== Redox-sensing transcriptional repressor Rex (rex), Clostridioides difficile ==

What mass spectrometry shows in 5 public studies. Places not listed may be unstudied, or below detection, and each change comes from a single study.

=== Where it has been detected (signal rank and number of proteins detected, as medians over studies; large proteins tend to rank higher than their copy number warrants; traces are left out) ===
cultured cells	rank 180 of 1600 (3 studies, 97 to 460)
cultured cells (Clostridioides difficile with Agathobacter rectalis)	rank 300 of 1700 (1 study)
spores	rank 440 of 1100 (1 study)

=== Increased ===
Clostridioides difficile 630 grown anaerobically in mGAM medium | co-culture with Agathobacter rectalis vs mono-culture | 1.7× (n=4)

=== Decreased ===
spores of Clostridioides difficile 630 vs vegetative cells of Clostridioides difficile 630 grown in culture | spores vs vegetative cells | 2.4× (n=3)